## Caenorhabditis elegans Signal recognition particle 54 kDa protein (CELE_F21D5.7)

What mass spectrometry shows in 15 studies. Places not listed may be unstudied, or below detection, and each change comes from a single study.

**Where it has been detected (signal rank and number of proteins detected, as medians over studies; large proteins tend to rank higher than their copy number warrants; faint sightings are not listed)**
- whole animal | rank 800 of 4700 (2 studies, 780 to 810)
- whole body | rank 870 of 5100 (3 studies, 830 to 1300)
- gonad | rank 730 of 2500 (1 study)
- embryo | rank 660 of 1900 (1 study)
- whole organism | rank 1100 of 4500 (4 studies, 700 to 1600)
- intestine | rank 770 of 2100 (1 study)
- larva | rank 1100 of 3300 (1 study)
- young adult | rank 660 of 1100 (1 study)
- L4 larva | rank 840 of 1700 (1 study)
- dauer larva | rank 1300 of 3100 (1 study)

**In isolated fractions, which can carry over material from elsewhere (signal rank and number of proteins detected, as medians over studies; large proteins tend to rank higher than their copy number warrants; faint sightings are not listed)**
- whole animal, insoluble fraction | rank 840 of 3900 (1 study)

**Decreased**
- whole adult Caenorhabditis elegans worms fed E. coli HT115 | adult day 12 vs adult day 2, both control RNAi | 1.8× (n=5)